== Crude 100,000 g membrane pellet from Saccharomyces cerevisiae expressing tagged Rtn1 (1 to 386 of 3482) ==

Lysates of yeast expressing FLAG-tagged Rtn1, an ER-shaping reticulon, were centrifuged at 100,000 g to collect total membranes. This crude membrane fraction is the input for immunoisolating ER membranes.

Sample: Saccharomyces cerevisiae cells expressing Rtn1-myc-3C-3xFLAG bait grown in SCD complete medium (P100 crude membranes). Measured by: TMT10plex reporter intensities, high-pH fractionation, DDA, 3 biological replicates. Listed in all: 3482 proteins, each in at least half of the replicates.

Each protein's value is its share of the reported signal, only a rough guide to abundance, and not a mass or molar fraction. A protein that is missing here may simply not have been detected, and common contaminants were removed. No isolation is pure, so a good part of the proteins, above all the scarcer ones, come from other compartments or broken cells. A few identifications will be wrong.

1. TEF1: 0.8%, annotated in: cytoplasm and cytoskeleton
2. SCP160: 0.67%, annotated in: endoplasmic reticulum and nucleus
3. BFR1: 0.65%
4. EFT1: 0.61%, annotated in: cytoplasm
5. FAS2: 0.55%
6. YEF3: 0.55%, annotated in: cytoplasm and cytosol
7. ZUO1: 0.43%, annotated in: cytoplasm
8. ACC1: 0.43%, annotated in: cytoplasm and endoplasmic reticulum
9. RPS4A: 0.43%, annotated in: cytoplasm
10. CLU1: 0.42%, annotated in: cytoplasm
11. RPL3: 0.4%, annotated in: cytoplasm
12. FAS1: 0.39%
13. RPP0: 0.36%, annotated in: cytoplasm
14. URA2: 0.34%, annotated in: cytoplasm
15. RPS3: 0.33%, annotated in: cytoplasm
16. ADE3: 0.33%, annotated in: cytoplasm and nucleus
17. RPL32: 0.32%, annotated in: cytoplasm
18. STM1: 0.32%, annotated in: cytoplasm and nucleus
19. RPL18A: 0.31%, annotated in: cytoplasm
20. RPS24A: 0.31%, annotated in: cytoplasm
21. RPL14A: 0.31%, annotated in: cytoplasm
22. RPL16B: 0.3%, annotated in: cytoplasm
23. RPG1: 0.29%, annotated in: cytoplasm
24. RPL5: 0.28%, annotated in: cytoplasm and nucleus
25. RPL19A: 0.27%, annotated in: cytoplasm
26. FUN12: 0.27%, annotated in: cytoplasm
27. GCN1: 0.27%, annotated in: cytoplasm
28. RPL21A: 0.27%, annotated in: cytoplasm
29. RPL10: 0.26%, annotated in: cytoplasm
30. SSZ1: 0.26%, annotated in: cytoplasm
31. RRP5: 0.26%, annotated in: nucleus and nucleolus
32. RPS5: 0.26%, annotated in: cytoplasm
33. RPL34B: 0.26%, annotated in: cytoplasm
34. NEW1: 0.26%, annotated in: cytoplasm and nucleus
35. RPL43A: 0.24%, annotated in: cytoplasm
36. RPL25: 0.24%, annotated in: cytoplasm
37. NET1: 0.23%, annotated in: nucleus and nucleolus
38. RPL2A: 0.23%, annotated in: cytoplasm
39. XRN1: 0.23%, annotated in: cytoplasm and perinuclear region
40. RPA190: 0.23%, annotated in: nucleus and nucleolus
41. RPS23A: 0.23%, annotated in: cytoplasm
42. RPS14B: 0.23%, annotated in: cytoplasm and nucleus
43. VPS1: 0.22%, annotated in: cytoplasm and cytoskeleton
44. KAR2: 0.22%, annotated in: endoplasmic reticulum
45. CDC39: 0.22%, annotated in: cytoplasm and nucleus
46. RPL20A: 0.22%, annotated in: cytoplasm
47. LAT1: 0.21%, annotated in: mitochondrion
48. MBF1: 0.21%, annotated in: cytoplasm and nucleus
49. RPS17A: 0.21%, annotated in: cytoplasm
50. NOC2: 0.21%, annotated in: nucleus and nucleolus
51. RPL12A: 0.21%, annotated in: cytoplasm
52. RPL35A: 0.21%, annotated in: cytoplasm
53. RPL1A: 0.21%, annotated in: cytoplasm
54. ASC1: 0.2%, annotated in: cytoplasm
55. LPD1: 0.2%, annotated in: mitochondrion
56. SHM2: 0.2%, annotated in: cytoplasm
57. VMA1: 0.2%, annotated in: vacuole
58. ARO2: 0.19%
59. RPS16A: 0.19%, annotated in: cytoplasm
60. ARB1: 0.19%, annotated in: cytoplasm and nucleus
61. RPL30: 0.19%, annotated in: cytoplasm
62. RPS6A: 0.19%, annotated in: cytoplasm and nucleus
63. EIS1: 0.18%, annotated in: cytoplasmic granule and cell membrane
64. MIS1: 0.18%, annotated in: mitochondrion
65. SUP35: 0.18%, annotated in: cytoplasm
66. PDA1: 0.18%, annotated in: mitochondrion
67. YGR054W: 0.18%
68. PFK1: 0.17%, annotated in: cytoplasm and mitochondrion
69. RPS20: 0.17%, annotated in: cytoplasm
70. SEC16: 0.17%, annotated in: endoplasmic reticulum
71. RPS18A: 0.17%, annotated in: cytoplasm
72. RPS19A: 0.16%, annotated in: cytoplasm
73. RPS21A: 0.16%, annotated in: cytoplasm
74. PFK2: 0.16%, annotated in: cytoplasm and mitochondrion
75. UGP1: 0.16%
76. EGD2: 0.15%, annotated in: cytoplasm and nucleus
77. RPS8A: 0.15%, annotated in: cytoplasm
78. NIP1: 0.15%, annotated in: cytoplasm
79. RPS25B: 0.15%, annotated in: cytoplasm
80. NOP7: 0.15%, annotated in: nucleus and nucleolus
81. YBT1: 0.15%, annotated in: vacuole
82. MDN1: 0.15%, annotated in: nucleus and nucleolus
83. PEP1: 0.15%, annotated in: Golgi and prevacuolar compartment membrane
84. CDC3: 0.14%, annotated in: membrane and bud neck
85. EGD1: 0.14%, annotated in: cytoplasm and nucleus
86. GLT1: 0.14%
87. UTP22: 0.14%, annotated in: nucleus and nucleolus
88. NOP1: 0.14%, annotated in: nucleus and nucleolus
89. TIF4631: 0.14%, annotated in: cytoplasm and p-body
90. RPN2: 0.14%
91. SUP45: 0.14%, annotated in: cytoplasm
92. PAN1: 0.14%, annotated in: cell membrane and endosome membrane
93. TOM70: 0.14%, annotated in: mitochondrion
94. SEC23: 0.14%, annotated in: cytoplasmic vesicle and copii-coated vesicle membrane
95. RPL11A: 0.14%, annotated in: cytoplasm and nucleus
96. NAT1: 0.14%, annotated in: cytoplasm
97. SPT5: 0.14%, annotated in: nucleus and mitochondrion
98. GLR1: 0.14%, annotated in: cytoplasm and nucleus
99. CIT1: 0.14%, annotated in: mitochondrion
100. RPS15: 0.14%, annotated in: cytoplasm
101. BBC1: 0.14%, annotated in: cytoplasm and cytoskeleton
102. YRA1: 0.14%, annotated in: nucleus
103. USO1: 0.14%, annotated in: cytoplasm and cytoskeleton
104. RPS2: 0.14%, annotated in: cytoplasm and nucleus
105. CHC1: 0.13%, annotated in: cytoplasmic vesicle membrane and membrane
106. DED1: 0.13%, annotated in: cytoplasm
107. NOP13: 0.13%, annotated in: nucleus and nucleolus
108. GND1: 0.13%, annotated in: cytoplasm
109. RPL16A: 0.13%, annotated in: cytoplasm
110. NUM1: 0.13%, annotated in: bud tip
111. SPA2: 0.13%, annotated in: cell tip
112. DEF1: 0.13%, annotated in: cytoplasm and nucleus
113. TCB3: 0.13%, annotated in: cell membrane and endoplasmic reticulum
114. SEC31: 0.13%, annotated in: cytoplasmic vesicle and copii-coated vesicle membrane
115. ARX1: 0.13%, annotated in: cytoplasm and nucleus
116. INP53: 0.13%, annotated in: cytoplasm
117. FAA1: 0.13%, annotated in: lipid droplet and cell membrane
118. SEC24: 0.13%, annotated in: cytoplasm and cytoplasmic vesicle
119. MDH3: 0.13%, annotated in: peroxisome
120. ACS2: 0.13%, annotated in: cytoplasm and nucleus
121. DBP2: 0.13%, annotated in: cytoplasm and nucleus
122. VPS13: 0.12%, annotated in: endosome membrane and mitochondrion
123. SOF1: 0.12%, annotated in: nucleus and nucleolus
124. TPS2: 0.12%, annotated in: cytoplasm
125. PDR5: 0.12%, annotated in: cell membrane
126. PRT1: 0.12%, annotated in: cytoplasm
127. GCD11: 0.12%, annotated in: cytoplasm and cytosol
128. RPL38: 0.12%, annotated in: cytoplasm
129. NOP56: 0.12%, annotated in: nucleus and nucleolus
130. PDI1: 0.12%, annotated in: endoplasmic reticulum
131. GLO3: 0.12%, annotated in: Golgi
132. HSP104: 0.12%, annotated in: cytoplasm and nucleus
133. SEC7: 0.12%, annotated in: cytoplasm and Golgi
134. BEM2: 0.12%
135. KRE33: 0.12%, annotated in: nucleus and nucleolus
136. COY1: 0.12%, annotated in: Golgi
137. ILV1: 0.12%, annotated in: mitochondrion
138. VTC4: 0.12%, annotated in: vacuole and cytoplasm
139. CIC1: 0.12%, annotated in: nucleus and nucleolus
140. PCS60: 0.12%, annotated in: peroxisome
141. MTR4: 0.12%, annotated in: nucleus
142. RQC2: 0.11%, annotated in: cytoplasm
143. SUI3: 0.11%, annotated in: cytoplasm and cytosol
144. VTC3: 0.11%, annotated in: vacuole and cytoplasm
145. SSE1: 0.11%, annotated in: cytoplasm
146. MAP1: 0.11%, annotated in: cytoplasm
147. UBP3: 0.11%
148. MNN2: 0.11%, annotated in: Golgi
149. RLI1: 0.11%, annotated in: cytoplasm and nucleus
150. PAB1: 0.11%, annotated in: cytoplasm and nucleus
151. TIF34: 0.11%, annotated in: cytoplasm
152. KGD1: 0.11%, annotated in: mitochondrion
153. RPS11A: 0.11%, annotated in: cytoplasm
154. MAK21: 0.11%, annotated in: nucleus and nucleolus
155. RPL27A: 0.11%, annotated in: cytoplasm
156. VTC2: 0.11%, annotated in: vacuole and cytoplasm
157. ARO4: 0.11%
158. SEG1: 0.11%, annotated in: cell membrane
159. SPF1: 0.11%, annotated in: endoplasmic reticulum
160. RSP5: 0.11%, annotated in: cytoplasm and nucleus
161. YGR130C: 0.11%
162. DRS1: 0.11%, annotated in: nucleus and nucleolus
163. TIF4632: 0.11%, annotated in: cytoplasm
164. HSP60: 0.11%, annotated in: mitochondrion
165. RAS2: 0.1%, annotated in: cell membrane
166. EBP2: 0.1%, annotated in: nucleus and nucleolus
167. PMA1: 0.1%, annotated in: cell membrane
168. UTP10: 0.1%, annotated in: nucleus and nucleolus
169. ARO1: 0.1%, annotated in: cytoplasm
170. GUA1: 0.1%, annotated in: cytoplasm and cytosol
171. ZEO1: 0.1%, annotated in: cell membrane
172. ACO1: 0.1%, annotated in: mitochondrion and cytoplasm
173. TCB1: 0.1%, annotated in: cell membrane and endoplasmic reticulum
174. MON2: 0.1%, annotated in: Golgi
175. EDE1: 0.1%, annotated in: cytoplasm
176. SHM1: 0.099%, annotated in: mitochondrion
177. PNO1: 0.099%, annotated in: cytoplasm and nucleus
178. GCN20: 0.099%
179. HYR1: 0.099%, annotated in: cytoplasm and mitochondrion
180. NOP58: 0.099%, annotated in: nucleus and nucleolus
181. MLP2: 0.099%, annotated in: nucleus and cytoplasm
182. GAS1: 0.098%, annotated in: cell membrane and secreted
183. HAS1: 0.098%, annotated in: nucleus and nucleolus
184. PWP2: 0.098%, annotated in: nucleus and nucleolus
185. MYO2: 0.097%, annotated in: bud neck and bud tip
186. POR1: 0.097%, annotated in: mitochondrion
187. RPS28B: 0.097%, annotated in: cytoplasm
188. RPL6B: 0.097%, annotated in: cytoplasm
189. DBP3: 0.097%, annotated in: nucleus and nucleolus
190. PRP43: 0.097%, annotated in: nucleus
191. FRA1: 0.097%, annotated in: cytoplasm
192. TOP2: 0.096%, annotated in: nucleus
193. SEC18: 0.096%, annotated in: cytoplasm
194. UTP20: 0.096%, annotated in: cytoplasm and nucleus
195. NDE1: 0.095%, annotated in: mitochondrion
196. TCB2: 0.094%, annotated in: cell membrane and endoplasmic reticulum
197. YCP4: 0.094%, annotated in: cytoplasm and membrane raft
198. OLA1: 0.094%, annotated in: cytoplasm
199. FUM1: 0.093%, annotated in: mitochondrion and cytoplasm
200. PET9: 0.093%, annotated in: mitochondrion
201. URB1: 0.093%, annotated in: nucleus and nucleolus
202. SEC13: 0.092%, annotated in: cytoplasmic vesicle and copii-coated vesicle membrane
203. VIP1: 0.092%, annotated in: cytoplasm and cytoskeleton
204. HYP2: 0.092%, annotated in: cytoplasm
205. PGK1: 0.092%, annotated in: cytoplasm and mitochondrion
206. IDP1: 0.092%, annotated in: mitochondrion
207. NOP2: 0.091%, annotated in: nucleus and nucleolus
208. ATP1: 0.091%, annotated in: mitochondrion
209. NOG2: 0.091%, annotated in: nucleus and nucleolus
210. PDX1: 0.09%, annotated in: mitochondrion
211. VAC8: 0.089%, annotated in: vacuole
212. VPS45: 0.089%, annotated in: cytoplasm and vacuole
213. TMA46: 0.089%, annotated in: cytoplasm
214. RPS31: 0.089%, annotated in: cytoplasm and nucleus
215. GNP1: 0.088%, annotated in: mitochondrion
216. MNN1: 0.088%, annotated in: Golgi
217. SUI2: 0.088%, annotated in: cytoplasm and cytosol
218. PIL1: 0.087%, annotated in: lipid droplet
219. NUG1: 0.087%, annotated in: nucleus
220. CDC12: 0.087%, annotated in: membrane and bud neck
221. MDM20: 0.087%, annotated in: cytoplasm
222. PUF6: 0.086%, annotated in: bud tip and nucleus
223. BRE1: 0.086%, annotated in: nucleus
224. SFB3: 0.086%, annotated in: cytoplasm and Golgi
225. PMR1: 0.086%, annotated in: Golgi
226. ILV2: 0.086%, annotated in: mitochondrion
227. RPA135: 0.086%, annotated in: nucleus and nucleolus
228. HHO1: 0.086%, annotated in: nucleus and chromosome
229. RPT6: 0.086%, annotated in: cytoplasm and nucleus
230. GIN4: 0.086%, annotated in: cytoplasm and bud neck
231. SSC1: 0.086%, annotated in: mitochondrion
232. NOT3: 0.085%, annotated in: cytoplasm and nucleus
233. POM152: 0.085%, annotated in: nucleus and nuclear pore complex
234. RSA4: 0.085%, annotated in: nucleus and nucleolus
235. LYS12: 0.085%, annotated in: mitochondrion
236. CCT2: 0.085%, annotated in: cytoplasm
237. IMH1: 0.085%, annotated in: cytoplasm and Golgi
238. ERG6: 0.084%, annotated in: microsome and mitochondrion
239. MDM38: 0.084%, annotated in: mitochondrion
240. ECM33: 0.084%, annotated in: cell membrane and secreted
241. TAL1: 0.084%
242. CDC48: 0.084%, annotated in: microsome and endoplasmic reticulum
243. NOP4: 0.084%, annotated in: nucleus and nucleolus
244. YCF1: 0.084%, annotated in: vacuole
245. PBP1: 0.083%, annotated in: cytoplasm and nucleus
246. KEL1: 0.083%
247. LSG1: 0.083%, annotated in: cytoplasm
248. EPS1: 0.083%, annotated in: endoplasmic reticulum
249. DBP9: 0.083%, annotated in: nucleus and nucleolus
250. RPA49: 0.083%, annotated in: nucleus and nucleolus
251. HCR1: 0.083%, annotated in: cytoplasm
252. IST2: 0.083%, annotated in: cell membrane
253. SIS1: 0.082%, annotated in: cytoplasm and nucleus
254. YPT1: 0.082%, annotated in: endoplasmic reticulum and Golgi
255. SEC3: 0.082%
256. NOG1: 0.082%, annotated in: nucleus and nucleolus
257. DIP2: 0.082%, annotated in: nucleus and nucleolus
258. TCP1: 0.082%, annotated in: cytoplasm
259. CPS1: 0.081%, annotated in: vacuole
260. EMP47: 0.081%, annotated in: Golgi and endoplasmic reticulum
261. RPL37A: 0.081%, annotated in: cytoplasm
262. SEN1: 0.081%, annotated in: nucleus
263. TIF3: 0.081%
264. CCT8: 0.081%, annotated in: cytoplasm
265. BCY1: 0.08%, annotated in: cytoplasm and nucleus
266. SKI3: 0.08%, annotated in: cytoplasm and nucleus
267. TIF1: 0.079%, annotated in: cytoplasm
268. ECM16: 0.079%, annotated in: nucleus and nucleolus
269. YLR225C: 0.079%, annotated in: cytoplasm
270. SYP1: 0.078%, annotated in: bud neck
271. RPS27A: 0.078%, annotated in: cytoplasm
272. ATP2: 0.078%, annotated in: mitochondrion
273. ILV3: 0.078%, annotated in: mitochondrion
274. RPO21: 0.078%, annotated in: nucleus
275. PTK2: 0.078%, annotated in: nucleus and cytoplasm
276. SRP54: 0.078%, annotated in: cytoplasm and endoplasmic reticulum
277. RKR1: 0.078%, annotated in: nucleus and cytoplasm
278. CBF5: 0.078%, annotated in: nucleus and nucleolus
279. FAA4: 0.078%, annotated in: lipid droplet
280. GGA2: 0.077%, annotated in: Golgi
281. GDA1: 0.077%, annotated in: Golgi
282. CDC10: 0.077%, annotated in: membrane and bud neck
283. CCT4: 0.077%, annotated in: cytoplasm
284. SLA2: 0.077%, annotated in: cell membrane and cytoplasm
285. SEY1: 0.077%, annotated in: endoplasmic reticulum
286. SSD1: 0.077%
287. SPT16: 0.076%, annotated in: nucleus and chromosome
288. RRP3: 0.076%, annotated in: nucleus
289. NIC96: 0.076%, annotated in: nucleus and nuclear pore complex
290. SHE10: 0.076%, annotated in: mitochondrion
291. VPS17: 0.075%, annotated in: endomembrane system
292. CHO2: 0.075%, annotated in: endoplasmic reticulum
293. NOP14: 0.075%, annotated in: nucleus and nucleolus
294. AIM9: 0.075%, annotated in: mitochondrion
295. RPS13: 0.075%, annotated in: cytoplasm
296. KES1: 0.075%, annotated in: cytoplasm and Golgi
297. RPS10B: 0.075%, annotated in: cytoplasm
298. NOP12: 0.075%, annotated in: nucleus and nucleolus
299. RPL26A: 0.074%, annotated in: cytoplasm
300. SKI2: 0.074%, annotated in: cytoplasm
301. SRO9: 0.074%, annotated in: cytoplasm
302. SMC3: 0.074%, annotated in: nucleus and chromosome
303. VPH1: 0.073%, annotated in: vacuole
304. MYO1: 0.073%
305. ERV46: 0.073%, annotated in: endoplasmic reticulum and Golgi
306. SRP101: 0.073%, annotated in: endoplasmic reticulum
307. PHO88: 0.072%, annotated in: endoplasmic reticulum and mitochondrion
308. YTM1: 0.072%, annotated in: nucleus and nucleolus
309. NUP159: 0.072%, annotated in: nucleus and nuclear pore complex
310. CCT7: 0.072%, annotated in: cytoplasm
311. RPL29: 0.071%, annotated in: cytoplasm
312. KRE2: 0.071%, annotated in: Golgi
313. HEL2: 0.071%, annotated in: cytoplasm
314. REH1: 0.07%, annotated in: cytoplasm
315. HTA1: 0.07%, annotated in: nucleus and chromosome
316. SMC1: 0.07%, annotated in: nucleus and chromosome
317. LSP1: 0.07%, annotated in: cytoplasm and cell cortex
318. BMS1: 0.069%, annotated in: cytoplasm and nucleus
319. YDJ1: 0.069%, annotated in: cytoplasm and perinuclear region
320. GVP36: 0.069%, annotated in: Golgi
321. MRH1: 0.068%, annotated in: cell membrane and mitochondrion
322. RTS1: 0.068%, annotated in: cytoplasm and nucleus
323. P1707_RE: 0.068%
324. PAT1: 0.068%, annotated in: cytoplasm and nucleus
325. RPS29A: 0.068%, annotated in: cytoplasm
326. ECM32: 0.068%, annotated in: cytoplasm
327. BNI1: 0.067%, annotated in: cell membrane and cell projection
328. ATP5: 0.067%, annotated in: mitochondrion
329. HCA4: 0.067%, annotated in: nucleus and nucleolus
330. LHS1: 0.067%, annotated in: endoplasmic reticulum
331. RRP12: 0.067%, annotated in: cytoplasm and nucleus
332. DNF1: 0.067%, annotated in: cell membrane and endosome membrane
333. UTP14: 0.066%, annotated in: nucleus and nucleolus
334. NOP16: 0.066%, annotated in: nucleus and nucleolus
335. FKS1: 0.066%, annotated in: mitochondrion and cell membrane
336. RRP14: 0.066%, annotated in: nucleus and nucleolus
337. NSR1: 0.066%, annotated in: nucleus and nucleolus
338. RPS1A: 0.065%, annotated in: cytoplasm
339. RPL23A: 0.065%, annotated in: cytoplasm
340. SAC6: 0.065%
341. MIA40: 0.065%, annotated in: mitochondrion
342. STH1: 0.065%, annotated in: nucleus
343. RVS161: 0.065%, annotated in: cytoplasm and cytoskeleton
344. ENP2: 0.065%, annotated in: nucleus and nucleolus
345. MRD1: 0.065%, annotated in: nucleus
346. KGD2: 0.065%, annotated in: mitochondrion
347. NCP1: 0.064%, annotated in: endoplasmic reticulum and mitochondrion
348. RPL24A: 0.064%, annotated in: cytoplasm
349. NNR2: 0.064%, annotated in: cytoplasm
350. RPS12: 0.064%, annotated in: cytoplasm
351. TIF5: 0.063%
352. TRA1: 0.063%, annotated in: nucleus
353. KTR1: 0.063%, annotated in: Golgi
354. MES1: 0.063%, annotated in: cytoplasm
355. DCP2: 0.063%, annotated in: cytoplasm and p-body
356. YJU3: 0.063%, annotated in: lipid droplet and cytoplasm
357. STV1: 0.062%, annotated in: endosome membrane and Golgi
358. DHH1: 0.062%, annotated in: cytoplasm and p-body
359. SLC1: 0.062%, annotated in: lipid droplet
360. NSP1: 0.062%, annotated in: nucleus and nuclear pore complex
361. RPO31: 0.061%, annotated in: nucleus
362. TRM1: 0.061%, annotated in: mitochondrion and nucleus
363. ISW1: 0.061%, annotated in: nucleus
364. PDB1: 0.061%, annotated in: mitochondrion
365. TIM44: 0.061%, annotated in: mitochondrion
366. DIM1: 0.061%, annotated in: cytoplasm and nucleus
367. NOP9: 0.061%, annotated in: nucleus and nucleolus
368. RPL6A: 0.061%, annotated in: cytoplasm
369. PDR16: 0.061%, annotated in: lipid droplet and microsome membrane
370. CRP1: 0.061%
371. STU2: 0.061%, annotated in: cytoplasm and cytoskeleton
372. CDS1: 0.061%, annotated in: endoplasmic reticulum and cytoplasmic vesicle
373. FMP27: 0.06%, annotated in: cell membrane and endoplasmic reticulum
374. NAN1: 0.06%, annotated in: nucleus and nucleolus
375. RPN1: 0.06%
376. AMS1: 0.06%, annotated in: vacuole
377. CSR1: 0.06%, annotated in: cytoplasm and microsome
378. YTA12: 0.06%, annotated in: mitochondrion
379. NUP2: 0.06%, annotated in: nucleus and nuclear pore complex
380. AKL1: 0.06%
381. UTP15: 0.06%, annotated in: nucleus and nucleolus
382. MNN5: 0.06%, annotated in: Golgi
383. DPM1: 0.06%, annotated in: endoplasmic reticulum
384. CDC11: 0.059%, annotated in: membrane and bud neck
385. SEC4: 0.059%, annotated in: cytoplasmic vesicle and secretory vesicle membrane
386. ARG5,6: 0.059%, annotated in: mitochondrion

Ribosomal proteins and translation factors dominate, as expected for a high-speed pellet that collects ribosomes, including those bound to the rough ER. The ER chaperone KAR2 already ranks among the most abundant proteins.